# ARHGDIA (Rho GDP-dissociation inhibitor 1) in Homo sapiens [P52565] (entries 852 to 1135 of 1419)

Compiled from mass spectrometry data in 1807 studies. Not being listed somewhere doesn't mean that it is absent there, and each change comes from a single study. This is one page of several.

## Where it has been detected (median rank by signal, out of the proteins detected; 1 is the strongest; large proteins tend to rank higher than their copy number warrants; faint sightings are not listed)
HEK293T cells (Homo sapiens with Human immunodeficiency virus 1); #390 of 800 (1 study)
iPSC-derived neural cells; #1300 of 8300 (1 study)
skeletal muscle; #640 of 2100 (17 studies, middle half 430 to 860)
buccal epithelial cells; #300 of 440 (1 study)
prostate tumor orthograft (Homo sapiens with Mus musculus); #760 of 3000 (1 study)
Huh7 cells (Homo sapiens with MERS coronavirus); #1200 of 6900 (1 study)
glioblastoma stem cells; #770 of 2900 (2 studies, 300 to 1200)
cerebellar cortex; #480 of 1100 (2 studies, 240 to 720)
pancreatic tumor stroma; #620 of 1900 (1 study)
pelvis bone marrow; #1100 of 5500 (1 study)
naive pluripotent stem cells; #940 of 4300 (1 study)
internal thoracic artery endothelial cells; #790 of 3000 (1 study)
bone marrow reticulocytes; #600 of 1700 (1 study)
coronary artery; #440 of 880 (1 study)
brain parenchyma; #350 of 570 (1 study)
OSU-CLL cells; #430 of 840 (1 study)
JJN-3 cells; #1400 of 8400 (1 study)
RMG-1 cells; #750 of 2500 (1 study)
UMRC-2 cells; #730 of 2400 (1 study)
vestibular schwannoma; #350 of 530 (1 study)
urothelial tumoroids; #940 of 3800 (1 study)
MEL202 R625G-DEG cells; #1400 of 7900 (1 study)
brainstem organoids; #840 of 3000 (1 study)
mammary xenograft tumor (Homo sapiens with Mus musculus); #1400 of 8100 (1 study)
NCM460 cells; #570 of 1300 (1 study)
pleura; #1200 of 5500 (1 study)
urothelial cells; #1400 of 7500 (1 study)
craniopharyngioma; #1100 of 5300 (1 study)
blood plasma; #460 of 820 (4 studies, 64 to 690)
gingival epithelial cells; #540 of 1100 (1 study)
SNU-C5 cells (Homo sapiens with Escherichia coli); #1500 of 9100 (1 study)
stem cell-derived cerebral organoids; #1200 of 5600 (1 study)
pancreatic stroma; #720 of 2000 (1 study)
ovarian clear cell carcinoma cells; #1300 of 6100 (1 study)
blood; #510 of 950 (3 studies, 340 to 2200)
urothelial cells (Homo sapiens with BK polyomavirus); #1400 of 7500 (1 study)
occipital artery; #1100 of 4200 (1 study)
embryonic stem cells; #1500 of 8100 (4 studies, 250 to 1700)
pancreatic tumor epithelium; #940 of 3200 (1 study)
PeTa cells; #1000 of 3700 (1 study)
temporal artery; #1100 of 4200 (1 study)
decidua; #730 of 1900 (1 study)
NCI-H929 cells; #1600 of 8500 (1 study)
skeletal muscle fibers; #810 of 2300 (6 studies, 270 to 2100)
1411H cells; #780 of 2100 (1 study)
NUGC-4 cells; #820 of 2300 (1 study)
MKN45 cells; #840 of 2400 (1 study)
iPSC-derived neuronal cells; #1500 of 7600 (1 study)
1BR3-hTERT cells; #1500 of 7400 (1 study)
testis; #1100 of 3900 (2 studies)
proximal tubular epithelial cells; #1400 of 6400 (1 study)
type 2 skeletal muscle fibers; #780 of 1900 (1 study)
SNU-C5 cells; #1600 of 8000 (1 study)
BPH1 cells; #720 of 1600 (1 study)
MDA-MB-231-LM2 cells; #1400 of 5600 (1 study)
SiHa cells; #690 of 1400 (1 study)
MCF7-TR cells; #660 of 1300 (1 study)
ReN-derived astrocytes; #890 of 2300 (1 study)
iris; #980 of 2800 (1 study)
chorionic villi; #730 of 1500 (1 study)
air-liquid interface bronchial epithelial cultures (Homo sapiens with Rhinovirus C); #840 of 1900 (1 study)
RT-112 cells; #990 of 2600 (2 studies, 960 to 1000)
iPS cells; #1200 of 3400 (5 studies, 460 to 1200)
myospheres; #1000 of 2500 (1 study)
HFF cells infected with parasites (Toxoplasma gondii with Homo sapiens); #1300 of 4000 (1 study)
urine; #960 of 2100 (6 studies, 510 to 1300)
MDA-MB-435 cells; #960 of 2000 (1 study)
type 1 skeletal muscle fibers; #960 of 1900 (1 study)
SCC-25 cells; #1300 of 3300 (1 study)
gastric tumor tissue immune cells; #950 of 1600 (1 study)
Patu-T cells; #1300 of 2800 (1 study)
OCI-Ly1 cells; #2200 of 7900 (1 study)
embryoid bodies; #2100 of 7200 (1 study)
gastric tumor stroma; #1000 of 1500 (1 study)
SW1710 cells; #1400 of 2500 (1 study)
intracellular in epithelial cells (Pseudomonas aeruginosa with Homo sapiens); #1800 of 4200 (1 study)
N/TERT-1 keratinocytes; #2300 of 6900 (1 study)
NCI-H23 cells; #2100 of 5400 (2 studies, 1200 to 3000)
VM-Cub-1 cells; #1500 of 2400 (1 study)
cultured breast cell line; #2600 of 6900 (1 study)
cancer cell lines; #2700 of 6900 (2 studies, 1100 to 4200)
LM2 cells; #3000 of 7400 (1 study)
fibroblasts (Homo sapiens with Human betaherpesvirus 5); #3300 of 6900 (1 study)
D283 Med cells; #4700 of 9600 (1 study)

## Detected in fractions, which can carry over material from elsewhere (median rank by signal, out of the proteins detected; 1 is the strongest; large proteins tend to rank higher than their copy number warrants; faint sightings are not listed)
MDS-L cells, nucleus; #7 of 2400 (1 study)
IMR-90 cells, soluble fraction; #12 of 7100 (1 study)
iPSC-derived motor neurons, synaptosomes; #13 of 3300 (1 study)
MDA-MB-231 cells, cytosol; #27 of 4200 (1 study)
neuroblastoma tumoroids, culture medium; #19 of 1200 (1 study)
BEAS-2B cells, cytoplasm; #44 of 3800 (1 study)
HEK293F cells, cytosol; #40 of 2900 (1 study)
lung, soluble fraction; #36 of 2300 (1 study)
MDA-MB-231 cells, membranes; #68 of 4300 (1 study)
foreskin fibroblasts, cytoplasm; #82 of 5900 (1 study)
THP-1 cells, culture medium; #49 of 2000 (1 study)
MCF-7 cells, culture medium; #36 of 580 (1 study)
tumoroids, culture medium; #47 of 760 (1 study)
fibroblasts, mitochondria-enriched membranes; #95 of 3100 (1 study)
seminal plasma, extracellular vesicles; #82 of 2200 (1 study)
engineered vascular tissue, ECM-enriched extract (guanidine); #160 of 7800 (1 study)
NLF cells, plasma membrane; #120 of 4300 (1 study)
LAPC-4 cells, extracellular vesicles; #140 of 5600 (1 study)
HD-MB03 cells, nucleus; #89 of 2200 (1 study)
engineered vascular tissue, soluble extract; #170 of 8100 (1 study)
glioblastoma cells, culture medium; #93 of 2300 (2 studies, 89 to 97)
breast cancer cell lines, culture medium; #75 of 1500 (1 study)
HEK293 cells, cytosol; #94 of 2200 (2 studies, 54 to 130)
NBL-S cells, plasma membrane; #140 of 4800 (1 study)
KG-1a cells, SMA-resistant membranes; #110 of 2700 (1 study)
apoptotic bodies, extracellular vesicles; #98 of 2200 (1 study)
iPSC-derived astrocytes, extracellular vesicles; #120 of 3600 (1 study)
OMM2.5 cells, extracellular vesicles; #83 of 1600 (1 study)
activated naive B cells, cytoplasm; #50 of 560 (1 study)
HEK293F cells, cytoplasm; #160 of 5700 (1 study)
LS1034 cells, culture medium; #160 of 5700 (1 study)
1411H cells, culture medium; #71 of 990 (1 study)
neuroblastoma xenograft, plasma membrane; #150 of 4300 (1 study)
SW480 cells, culture medium; #140 of 3700 (2 studies, 120 to 160)
trophectoderm stem cells, extracellular vesicles; #110 of 2300 (1 study)
MEG-01 cells, secretome; #110 of 2300 (1 study)
brain microvascular endothelial cells, culture medium; #96 of 1700 (1 study)
iPSC-derived cardiomyocytes, culture medium; #96 of 1500 (1 study)
iPSC-derived astrocytes, extracellular vesicles (Homo sapiens with JC polyomavirus); #150 of 3600 (1 study)
fibroblasts, cytosol (Homo sapiens with Murine respirovirus); #190 of 5900 (1 study)
pancreatic ductal adenocarcinoma cells, secretome; #140 of 3100 (1 study)
HT-29 cells, culture medium; #120 of 2200 (1 study)
HUVEC, culture medium; #140 of 3100 (1 study)
WI-26 fibroblasts, culture medium; #120 of 2000 (1 study)
frontal cortex, sarkosyl-insoluble fraction; #120 of 2100 (1 study)
myotubes, culture medium; #130 of 2500 (1 study)
IMR-5 cells, plasma membrane; #180 of 4500 (1 study)
COLO 205 cells, culture medium; #130 of 2200 (1 study)
fibroblasts, cytosol; #220 of 6100 (1 study)
neutrophils, cytosol; #92 of 980 (2 studies, 77 to 110)
HPDE cells, culture medium; #130 of 2000 (1 study)
HS-5 cells, culture medium; #130 of 1900 (1 study)
THP-1 macrophages, culture medium; #85 of 820 (2 studies, 84 to 86)
NCI-H2081 cells, culture medium; #110 of 1400 (1 study)
NGP cells, plasma membrane; #230 of 5500 (1 study)
U937 cells, culture medium; #150 of 2100 (1 study)
brain, extracellular matrix; #110 of 1200 (1 study)
SH-SY5Y cells, plasma membrane; #220 of 4600 (1 study)
U2OS cells, mitochondria-enriched membranes; #200 of 3900 (1 study)
cancer-associated myofibroblasts, culture medium; #100 of 1000 (1 study)
SK-N-BE(2)-C cells, plasma membrane; #230 of 4900 (1 study)
dental pulp stem cells, culture medium; #160 of 2300 (1 study)
OE21 cells, culture medium; #120 of 1200 (1 study)
HCT116 cells, culture medium; #160 of 2400 (2 studies, 140 to 180)
brain, total lysate; #110 of 1100 (1 study)
musculoskeletal amyloidoma, Congo red-positive regions; #54 of 260 (1 study)
amniotic epithelial cells, culture medium; #110 of 890 (1 study)
LoVo cells, culture medium; #170 of 2100 (1 study)
HEK293 cells, exported nanoparticle-condensate complexes; #190 of 2500 (1 study)
MOLM-14 cells, extracellular vesicles; #200 of 2800 (1 study)
BEAS-2B cells, nucleus; #230 of 3600 (1 study)
umbilical vein endothelial cells, mitochondria; #210 of 2900 (1 study)
bone marrow mesenchymal stromal cells, culture medium; #170 of 1900 (1 study)
MCF10A cells, extracellular vesicles; #140 of 1300 (2 studies, 140 to 150)
3D bone model, culture medium; #190 of 2300 (1 study)
regulatory T cells, extracellular vesicles; #120 of 840 (1 study)
NCI-H358 cells in decellularized lung scaffold, extracellular matrix extract (Homo sapiens with Rattus norvegicus); #220 of 3000 (1 study)
fibroblasts, culture medium; #150 of 1300 (1 study)
adipocytes, culture medium; #160 of 1600 (1 study)
stem cells from human exfoliated deciduous teeth, culture medium; #190 of 2100 (1 study)
circulating angiogenic cells, culture medium; #140 of 1100 (1 study)
monocyte-derived macrophages, culture medium; #130 of 930 (1 study)
MIA PaCa-2 cells, soluble fraction; #190 of 2000 (1 study)
HCT116 cells, cytoplasm; #230 of 3000 (2 studies, 98 to 360)
neutrophils, neutrophil extracellular traps; #110 of 640 (1 study)
MHCC97L cells, culture medium; #140 of 1100 (1 study)
HBEC34-KT cells, culture medium; #160 of 1400 (1 study)
fetal cortex cerebroids, cellular CHAPS-soluble fraction; #220 of 2700 (1 study)
spinal cord, synaptoneurosomes; #320 of 5500 (1 study)
endothelial cell-pericyte junctions, cell-cell junctions; #110 of 630 (1 study)
keratinocytes, culture medium; #180 of 1600 (1 study)
MIA PaCa-2 cells, culture medium; #220 of 2500 (3 studies, 210 to 280)
N/TERT keratinocytes, culture medium; #120 of 740 (1 study)
Huh7 cells, cytoplasm; #330 of 5700 (1 study)
glioma cells, extracellular vesicles; #140 of 980 (1 study)
RKO cells, culture medium; #210 of 2200 (1 study)
prostate cancer cells, culture medium; #270 of 3600 (2 studies, 64 to 480)
placenta, culture medium; #100 of 490 (1 study)
pancreatic cancer cell lines, cell surface; #270 of 3600 (1 study)
induced pluripotent stem cells, culture medium; #180 of 1600 (1 study)
nasal epithelial cells, mucus; #290 of 4000 (1 study)
SH-SY5Y cells, extracellular neuromelanin-like granules; #200 of 1900 (1 study)
KM12L4a cells, culture medium; #240 of 2700 (1 study)
HT-29 cells, extracellular vesicles; #220 of 2300 (1 study)
leukocyte- and platelet-rich fibrin, culture medium; #140 of 900 (1 study)
Man-13 embryonic stem cells, culture medium; #220 of 2300 (1 study)
spinal microtissues, culture medium; #140 of 830 (1 study)
MDA-MB-231 cells, culture medium; #230 of 2300 (4 studies, 80 to 440)
bone marrow mesenchymal stem cells, culture medium; #140 of 760 (2 studies, 86 to 190)
amniotic mesenchymal stem cells, culture medium; #160 of 970 (1 study)
CD4+ T cells, extracellular vesicles; #160 of 1000 (1 study)
SiHa cells, cytoplasm; #230 of 2200 (1 study)
prefrontal cortex, large extracellular vesicles; #130 of 620 (1 study)
bronchial epithelial cells, mucus; #320 of 4000 (1 study)
MDA-MB-231 cells, sheddome supernatant; #230 of 2100 (1 study)
placental mesenchymal stromal cells, extracellular vesicles; #150 of 880 (1 study)
HNSCC cell lines, culture medium; #290 of 3000 (1 study)
urine, extracellular vesicles; #270 of 2700 (3 studies, 190 to 650)
HepG2 cells, culture medium; #180 of 1100 (1 study)
colorectal cancer organoids, culture medium; #330 of 3700 (1 study)
Jurkat cells, extracellular vesicles; #350 of 4100 (2 studies, 230 to 460)
naive pluripotent stem cells, chromatin; #410 of 5600 (1 study)
substantia nigra, neuromelanin granules; #230 of 1800 (1 study)
HEK293 cells, culture medium; #240 of 1900 (2 studies, 220 to 260)
BJ fibroblasts, protein aggregates; #210 of 1500 (1 study)
MDA-MB-231 cells, extracellular vesicles; #230 of 1800 (7 studies, 89 to 370)
PLB-985 cells, extracellular vesicles; #220 of 1500 (1 study)
wound fluid, peptide fraction (<30 kDa filtrate); #160 of 840 (1 study)
cerebral cortex, synaptosomes; #160 of 840 (1 study)
NB-EBC1 cells, plasma membrane; #400 of 5000 (1 study)
Expi293F cells, extracellular vesicles; #300 of 2900 (1 study)
ASC52telo cells, extracellular vesicles; #350 of 3700 (1 study)
colorectal cancer cell lines, culture medium; #370 of 4100 (1 study)
HaCaT cells, culture medium; #190 of 1100 (3 studies, 160 to 270)
amniotic fluid, extracellular vesicles; #340 of 3400 (3 studies, 200 to 350)
H522 cells, culture medium; #210 of 1300 (1 study)
breast cancer bone metastatic cells, Dact1 condensates; #190 of 1100 (1 study)
lung cancer cell lines, culture medium; #380 of 4100 (1 study)
BxPC-3 cells, culture medium; #300 of 2600 (1 study)
pancreatic cancer cells, culture medium; #220 of 1300 (1 study)
K562 cells, NP-40-soluble fraction; #440 of 5400 (1 study)
HUVEC, extracellular vesicles (Homo sapiens with Zika virus); #150 of 660 (1 study)
PANC-1 cells, culture medium; #240 of 1600 (3 studies, 180 to 330)
JEG-3 cells, extracellular vesicles (Homo sapiens with Zika virus); #240 of 1600 (1 study)
A431 cells, culture medium; #200 of 1100 (1 study)
mesenchymal stromal cells, extracellular vesicles; #280 of 2200 (1 study)
cardiac progenitor cells, extracellular vesicles; #190 of 960 (2 studies, 99 to 280)
platelets, secretome; #270 of 1900 (1 study)
liver, S9 fraction; #180 of 850 (1 study)
platelets, extracellular vesicles; #180 of 810 (1 study)
mesenchymal stem cells, culture medium; #190 of 950 (1 study)
dermal fibroblasts, culture medium; #240 of 1500 (2 studies, 160 to 320)
PLB-985 cells, extracellular vesicles (Homo sapiens with Aspergillus fumigatus); #240 of 1500 (1 study)
A549 cells, culture medium; #340 of 2900 (2 studies, 250 to 420)
endothelial cells, extracellular vesicles; #210 of 1100 (1 study)
pancreatic stellate cells, culture medium; #290 of 2100 (1 study)
HEK293 cells, soluble fraction; #420 of 4300 (1 study)
SK-OV-3 cells, extracellular vesicles; #220 of 1200 (1 study)
brain, sarkosyl-insoluble fraction; #320 of 2500 (1 study)
HIPEC cells, extracellular vesicles; #300 of 2200 (1 study)
spinal cord, insoluble fraction; #170 of 690 (1 study)
HCT116 cells, membranes; #400 of 3800 (1 study)
blood plasma, extracellular vesicles; #220 of 1100 (2 studies, 200 to 230)
HEK293F cells, microsomes; #390 of 3500 (1 study)
C-33 A cells, cytoplasm; #310 of 2300 (1 study)
CD8+ T cells, extracellular vesicles; #160 of 580 (1 study)
U2OS cells, mitochondrial membranes; #400 of 3600 (1 study)
SW1573 cells, culture medium; #210 of 970 (1 study)
aorta, whole extract; #230 of 1200 (1 study)
pancreatic cancer stem cells, culture medium; #250 of 1400 (1 study)
ARPE-19 cells, extracellular vesicles; #280 of 1700 (1 study)
hippocampus, lysis buffer extract; #440 of 4300 (1 study)
natural killer cells, extracellular vesicles; #180 of 700 (1 study)
HEK293F cells, sucrose cushion pellet; #300 of 2000 (1 study)
HIPEC cells, extracellular vesicles (Homo sapiens with Human betaherpesvirus 5); #320 of 2300 (1 study)
bronchoalveolar lavage fluid, depleted of abundant proteins; #280 of 1700 (1 study)
JEG-3 cells, extracellular vesicles; #280 of 1600 (1 study)
PC-3 cells, extracellular vesicles; #340 of 2300 (2 studies, 260 to 410)
skin, cellular extract; #270 of 1500 (1 study)
gastric mucus, mucus; #220 of 970 (1 study)
LN-308 cells, culture medium; #230 of 1100 (1 study)
HEK293T cells, mitochondria; #370 of 2800 (1 study)
brain white matter, myelin; #490 of 4600 (1 study)
HL-60 cells, SMA-resistant membranes; #270 of 1400 (1 study)
HepaRG cells, culture medium; #190 of 640 (1 study)
ascites, extracellular vesicles; #290 of 1500 (1 study)
KE-37 cells, centrosomes; #420 of 3000 (1 study)
brain, extracellular vesicles; #380 of 2400 (2 studies, 220 to 530)
H2228 cells, culture medium; #280 of 1300 (1 study)
AC16 cells, extracellular vesicles; #350 of 2000 (1 study)
white matter, extracellular vesicles; #460 of 3500 (1 study)
AsPC-1 cells, culture medium; #280 of 1300 (1 study)
DOK cells, migrasomes; #370 of 2300 (1 study)
virions (Human betaherpesvirus 5 with Homo sapiens); #370 of 2300 (2 studies, 340 to 400)
H1703 cells, culture medium; #260 of 1100 (1 study)
SUIT-2 cells, culture medium; #340 of 1900 (1 study)
MDA-MB-468 cells, culture medium; #400 of 2400 (1 study)
adipose-derived mesenchymal stromal cells, culture medium; #240 of 880 (3 studies, 130 to 320)
pancreatic cancer cell lines, culture medium; #440 of 2900 (2 studies, 220 to 670)
substantia nigra, synaptosomes; #270 of 1100 (1 study)